# A0A287X085 Uncharacterized protein, Hordeum vulgare

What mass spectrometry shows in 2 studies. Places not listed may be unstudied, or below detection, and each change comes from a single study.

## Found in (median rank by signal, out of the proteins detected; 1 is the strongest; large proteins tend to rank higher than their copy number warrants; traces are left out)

- root  #620 of 1900 (1 study)
- shoot  #690 of 1800 (1 study)
- root tip  #1900 of 3900 (1 study)